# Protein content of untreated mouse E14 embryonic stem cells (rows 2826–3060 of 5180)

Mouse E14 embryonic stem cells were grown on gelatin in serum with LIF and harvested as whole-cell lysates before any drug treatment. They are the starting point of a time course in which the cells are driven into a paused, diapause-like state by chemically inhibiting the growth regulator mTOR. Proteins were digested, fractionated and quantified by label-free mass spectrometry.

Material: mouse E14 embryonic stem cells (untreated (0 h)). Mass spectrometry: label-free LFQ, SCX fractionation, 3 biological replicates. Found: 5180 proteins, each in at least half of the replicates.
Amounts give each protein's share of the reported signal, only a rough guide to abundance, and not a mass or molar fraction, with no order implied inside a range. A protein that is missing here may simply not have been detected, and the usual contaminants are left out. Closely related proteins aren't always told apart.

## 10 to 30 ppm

| gene name | protein name |
| --- | --- |
| Aak1 | AP2-associated protein kinase 1 |
| Aars2 | Alanine--tRNA ligase, mitochondrial |
| Abl2 | Tyrosine-protein kinase ABL2 |
| Acot8 | Acyl-coenzyme A thioesterase 8 |
| Acsl1 | Long-chain-fatty-acid--CoA ligase 1 |
| Actr10 | Actin-related protein 10 |
| Actr8 | Actin-related protein 8 |
| Adar | Double-stranded RNA-specific adenosine deaminase |
| Adat2 | tRNA-specific adenosine deaminase 2 |
| Aebp2 | Zinc finger protein AEBP2 |
| Akirin2 | Akirin-2 |
| Alad | Delta-aminolevulinic acid dehydratase |
| Alg13 | UDP-N-acetylglucosamine transferase subunit ALG13 |
| Anxa4 | Annexin A4 |
| Apoo | MICOS complex subunit Mic26 |
| Arf6 | ADP-ribosylation factor 6 |
| Arhgap5 | Rho GTPase-activating protein 5 |
| Arid4a | AT-rich interactive domain-containing protein 4A |
| Arih1 | E3 ubiquitin-protein ligase ARIH1 |
| Arl14ep | ARL14 effector protein |
| Ascc3 | Activating signal cointegrator 1 complex subunit 3 |
| Atg3 | Ubiquitin-like-conjugating enzyme ATG3 |
| Atxn3 | Ataxin-3 |
| Capn1 | Calpain-1 catalytic subunit |
| Ccdc47 | PAT complex subunit CCDC47 |
| Ccnb2 | G2/mitotic-specific cyclin-B2 |
| Cdc26 | Anaphase-promoting complex subunit CDC26 |
| Cdca7 | Cell division cycle-associated protein 7 |
| Cdh1 | Cadherin-1 |
| Cdk2 | Cyclin-dependent kinase 2 |
| Cdk4 | Cyclin-dependent kinase 4 |
| Cdk5rap3 | CDK5 regulatory subunit-associated protein 3 |
| Cdk8 | Cyclin-dependent kinase 8 |
| Chd7 | Chromodomain-helicase-DNA-binding protein 7 |
| Cmas | N-acylneuraminate cytidylyltransferase |
| Cmtr1 | Cap-specific mRNA (nucleoside-2'-O-)-methyltransferase 1 |
| Cnpy2 | Protein canopy homolog 2 |
| Commd6 | COMM domain-containing protein 6 |
| Cops7b | COP9 signalosome complex subunit 7b |
| Cpne1 | Copine-1 |
| Csnk1e | Casein kinase I isoform epsilon |
| Cuta | Protein CutA |
| Cwc22 | Pre-mRNA-splicing factor CWC22 homolog |
| Cyb5r1 | NADH-cytochrome b5 reductase 1 |
| Dcp1a | mRNA-decapping enzyme 1A |
| Dctn3 | Dynactin subunit 3 |
| Dctn5 | Dynactin subunit 5 |
| Dcun1d1 | DCN1-like protein 1 |
| Dcxr | L-xylulose reductase |
| Dennd10 | DENN domain-containing protein 10 |
| Dlgap5 | Disks large-associated protein 5 |
| Dpm1 | Dolichol-phosphate mannosyltransferase subunit 1 |
| Dus1l | tRNA-dihydrouridine(16/17) synthase [NAD(P)(+)]-like |
| Dync1li2 | Cytoplasmic dynein 1 light intermediate chain 2 |
| Edrf1 | Erythroid differentiation-related factor 1 |
| Eefsec | Selenocysteine-specific elongation factor |
| Efhd2 | EF-hand domain-containing protein D2 |
| Ehmt2 | Histone-lysine N-methyltransferase EHMT2 |
| Eif1ax | Eukaryotic translation initiation factor 1A, X-chromosomal |
| Eif4ebp2 | Eukaryotic translation initiation factor 4E-binding protein 2 |
| Endog | Endonuclease G, mitochondrial |
| Epb41 | Protein 4.1 |
| Epha4 | Ephrin type-A receptor 4 |
| Etfdh | Electron transfer flavoprotein-ubiquinone oxidoreductase, mitochondrial |
| Exoc2 | Exocyst complex component 2 |
| Fam3c | Protein FAM3C |
| Fancd2 | Fanconi anemia group D2 protein homolog |
| Fbxo2 | F-box only protein 2 |
| Fhl1 | Four and a half LIM domains protein 1 |
| Fiz1 | Flt3-interacting zinc finger protein 1 |
| Fnbp1l | Formin-binding protein 1-like |
| Foxp1 | Forkhead box protein P1 |
| Ftsj1 | tRNA (cytidine(32)/guanosine(34)-2'-O)-methyltransferase |
| Fundc2 | FUN14 domain-containing protein 2 |
| Gfm2 | Ribosome-releasing factor 2, mitochondrial |
| Gfpt1 | Glutamine--fructose-6-phosphate aminotransferase [isomerizing] 1 |
| Gins3 | DNA replication complex GINS protein PSF3 |
| Gk | Glycerol kinase |
| Glrx5 | Glutaredoxin-related protein 5, mitochondrial |
| Gng2 | Guanine nucleotide-binding protein G(I)/G(S)/G(O) subunit gamma-2 |
| Gpatch4 | G patch domain-containing protein 4 |
| Gphn | Gephyrin |
| Gpn1 | GPN-loop GTPase 1 |
| Gsk3a | Glycogen synthase kinase-3 alpha |
| Gtf2h2 | General transcription factor IIH subunit 2 |
| Gtf2h5 | General transcription factor IIH subunit 5 |
| Gtf3c2 | General transcription factor 3C polypeptide 2 |
| H1-6 | Histone H1t |
| Hmgb3 | High mobility group protein B3 |
| Hnrnph3 | Heterogeneous nuclear ribonucleoprotein H3 |
| Hspa1a/Hspa1b | Heat shock 70 kDa protein 1A |
| Hypk | Huntingtin-interacting protein K |
| Ilkap | Integrin-linked kinase-associated serine/threonine phosphatase 2C |
| Impdh1 | Inosine-5'-monophosphate dehydrogenase 1 |
| Inppl1 | Phosphatidylinositol 3,4,5-trisphosphate 5-phosphatase 2 |
| Ints14 | Integrator complex subunit 14 |
| Ints2 | Integrator complex subunit 2 |
| Ipo11 | Importin-11 |
| Ipo8 | Importin-8 |
| Iqgap2 | Ras GTPase-activating-like protein IQGAP2 |
| Iqgap3 | IQ motif containing GTPase activating protein 3 |
| Itsn2 | Intersectin-2 |
| Katna1 | Katanin p60 ATPase-containing subunit A1 |
| Kin | DNA/RNA-binding protein KIN17 |
| Klf5 | Krueppel-like factor 5 |
| Kmt2b | Histone-lysine N-methyltransferase 2B |
| L3mbtl2 | Lethal(3)malignant brain tumor-like protein 2 |
| Lancl2 | LanC-like protein 2 |
| Lrrc34 | Leucine-rich repeat-containing protein 34 |
| Macroh2a2 | Core histone macro-H2A.2 |
| Mcm10 | Protein MCM10 homolog |
| Med20 | Mediator of RNA polymerase II transcription subunit 20 |
| Med23 | Mediator of RNA polymerase II transcription subunit 23 |
| Med27 | Mediator of RNA polymerase II transcription subunit 27 |
| Med29 | Mediator of RNA polymerase II transcription subunit 29 |
| Med9 | Mediator of RNA polymerase II transcription subunit 9 |
| Mettl1 | tRNA (guanine-N(7)-)-methyltransferase |
| Mettl3 | N(6)-adenosine-methyltransferase catalytic subunit METTL3 |
| Mkrn1 | E3 ubiquitin-protein ligase makorin-1 |
| Mphosph6 | M-phase phosphoprotein 6 |
| Mpp7 | MAGUK p55 subfamily member 7 |
| Mrpl3 | Large ribosomal subunit protein uL3m |
| Mrpl40 | Large ribosomal subunit protein mL40 |
| Mrps21 | Small ribosomal subunit protein bS21m |
| Mtif2 | Translation initiation factor IF-2, mitochondrial |
| Mtss1 | Protein MTSS 1 |
| Mtx1 | Metaxin-1 |
| Naa16 | N-alpha-acetyltransferase 16, NatA auxiliary subunit |
| Naa20 | N-alpha-acetyltransferase 20 |
| Ncbp3 | Nuclear cap-binding protein subunit 3 |
| Ncor1 | Nuclear receptor corepressor 1 |
| Ndufb4 | NADH dehydrogenase [ubiquinone] 1 beta subcomplex subunit 4 |
| Ndufb7 | NADH dehydrogenase [ubiquinone] 1 beta subcomplex subunit 7 |
| Ndufs8 | NADH dehydrogenase [ubiquinone] iron-sulfur protein 8, mitochondrial |
| Nfkb1 | Nuclear factor NF-kappa-B p105 subunit |
| Nipbl | Nipped-B-like protein |
| Nr0b1 | Nuclear receptor subfamily 0 group B member 1 |
| Nrbp1 | Nuclear receptor-binding protein |
| Nt5c2 | Cytosolic purine 5'-nucleotidase |
| Nudt16l1 | Tudor-interacting repair regulator protein |
| Nufip1 | FMR1-interacting protein NUFIP1 |
| Nup188 | Nucleoporin NUP188 |
| Oas1a | 2'-5'-oligoadenylate synthase 1A |
| Osbpl8 | Oxysterol-binding protein-related protein 8 |
| Osbpl9 | Oxysterol-binding protein-related protein 9 |
| Papolg | Poly(A) polymerase gamma |
| Pcid2 | PCI domain-containing protein 2 |
| Pcnp | PEST proteolytic signal-containing nuclear protein |
| Pdrg1 | p53 and DNA damage-regulated protein 1 |
| Pex5 | Peroxisomal targeting signal 1 receptor |
| Pgm2 | Phosphopentomutase |
| Phf14 | PHD finger protein 14 |
| Phpt1 | 14 kDa phosphohistidine phosphatase |
| Pi4k2a | Phosphatidylinositol 4-kinase type 2-alpha |
| Pir | Pirin |
| Pkp2 | Plakophilin-2 |
| Plod2 | Procollagen-lysine,2-oxoglutarate 5-dioxygenase 2 |
| Pms1 | PMS1 homolog 1, mismatch repair system component |
| Pnkp | Bifunctional polynucleotide phosphatase/kinase |
| Poglut1 | Protein O-glucosyltransferase 1 |
| Polr3g | DNA-directed RNA polymerase III subunit RPC7 |
| Ppp2r5a | Serine/threonine-protein phosphatase 2A 56 kDa regulatory subunit alpha isoform |
| Ppp2r5e | Serine/threonine-protein phosphatase 2A 56 kDa regulatory subunit epsilon isoform |
| Ppp3r1 | Calcineurin subunit B type 1 |
| Prc1 | Protein regulator of cytokinesis 1 |
| Prkaa1 | 5'-AMP-activated protein kinase catalytic subunit alpha-1 |
| Ptpn1 | Tyrosine-protein phosphatase non-receptor type 1 |
| Ptpn12 | Tyrosine-protein phosphatase non-receptor type 12 |
| Ptpn2 | Tyrosine-protein phosphatase non-receptor type 2 |
| Ptpn6 | Tyrosine-protein phosphatase non-receptor type 6 |
| Pum2 | Pumilio homolog 2 |
| Pwwp3a | PWWP domain-containing DNA repair factor 3A |
| Qrsl1 | Glutamyl-tRNA(Gln) amidotransferase subunit A, mitochondrial |
| Qser1 | Glutamine and serine-rich protein 1 |
| Rab35 | Ras-related protein Rab-35 |
| Rbm42 | RNA-binding protein 42 |
| Rbm45 | RNA-binding protein 45 |
| Rnf7 | RING-box protein 2 |
| Rpf1 | Ribosome production factor 1 |
| Rpp25 | Ribonuclease P protein subunit p25 |
| Rps19bp1 | Active regulator of SIRT1 |
| Saal1 | Protein SAAL1 |
| Sec14l1 | SEC14-like protein 1 |
| Sec16a | Protein transport protein Sec16A |
| Septin3 | Neuronal-specific septin-3 |
| Sgf29 | SAGA-associated factor 29 |
| Sh3bgrl3 | SH3 domain-binding glutamic acid-rich-like protein 3 |
| Sh3glb1 | Endophilin-B1 |
| Shcbp1 | SHC SH2 domain-binding protein 1 |
| Shoc2 | Leucine-rich repeat protein SHOC-2 |
| Shq1 | Protein SHQ1 homolog |
| Skp2 | S-phase kinase-associated protein 2 |
| Slc1a5 | Neutral amino acid transporter B(0) |
| Slc25a1 | Tricarboxylate transport protein, mitochondrial |
| Slc38a4 | Sodium-coupled neutral amino acid transporter 4 |
| Snap47 | Synaptosomal-associated protein 47 |
| Sntb2 | Beta-2-syntrophin |
| Snx12 | Sorting nexin-12 |
| Spag5 | Sperm-associated antigen 5 |
| Sparc | SPARC |
| Spcs1 | Signal peptidase complex subunit 1 |
| Sri | Sorcin |
| Srsf10 | Serine/arginine-rich splicing factor 10 |
| Ss18 | Protein SSXT |
| Stn1 | CST complex subunit STN1 |
| Sun1 | SUN domain-containing protein 1 |
| Tada3 | Transcriptional adapter 3 |
| Taf4 | TATA-box binding protein associated factor 4 |
| Tamm41 | Phosphatidate cytidylyltransferase, mitochondrial |
| Tanc1 | Protein TANC1 |
| Tefm | Transcription elongation factor, mitochondrial |
| Tfb1m | Dimethyladenosine transferase 1, mitochondrial |
| Timm17b | Mitochondrial import inner membrane translocase subunit Tim17-B |
| Tle3 | Transducin-like enhancer protein 3 |
| Toe1 | Target of EGR1 protein 1 |
| Tox4 | TOX high mobility group box family member 4 |
| Tpm3 | Tropomyosin alpha-3 chain |
| Trappc11 | Trafficking protein particle complex subunit 11 |
| Trmt10a | tRNA methyltransferase 10 homolog A |
| Trmt61a | tRNA (adenine(58)-N(1))-methyltransferase catalytic subunit TRMT61A |
| Tsg101 | Tumor susceptibility gene 101 protein |
| Tst | Thiosulfate sulfurtransferase |
| Tubgcp2 | Gamma-tubulin complex component 2 |
| Ube3c | Ubiquitin-protein ligase E3C |
| Usf1 | Upstream stimulatory factor 1 |
| Vps28 | Vacuolar protein sorting-associated protein 28 homolog |
| Wac | WW domain-containing adapter protein with coiled-coil |
| Wdr4 | tRNA (guanine-N(7)-)-methyltransferase non-catalytic subunit WDR4 |
| Wrnip1 | ATPase WRNIP1 |
| Yap1 | Transcriptional coactivator YAP1 |
| Ythdc2 | 3'-5' RNA helicase YTHDC2 |
| Zc3h13 | Zinc finger CCCH domain-containing protein 13 |
| Zc3h8 | Zinc finger CCCH domain-containing protein 8 |
| Zmym3 | Zinc finger MYM-type protein 3 |
| Zmynd8 | Zinc finger, MYND-type containing 8 |